# MES7 (Methylesterase 7) in Arabidopsis thaliana

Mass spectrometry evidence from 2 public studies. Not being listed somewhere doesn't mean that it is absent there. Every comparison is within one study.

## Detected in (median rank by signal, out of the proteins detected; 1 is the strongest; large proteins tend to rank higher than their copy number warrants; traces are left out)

seedling | #3200 of 6100 (1 study)

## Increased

carbon starvation vs control with carbon, in atg5 knockout — Arabidopsis thaliana plants — 1.9x (n=4)
nitrogen starvation vs control with nitrogen, in atg5 knockout — Arabidopsis thaliana plants — 3.7x (n=4)
nitrogen starvation vs control with nitrogen, in atg7 knockout — Arabidopsis thaliana plants — 2.9x (n=4)
nitrogen starvation vs control with nitrogen, in atg8 nine-gene mutant — Arabidopsis thaliana plants — 2.3x (n=4)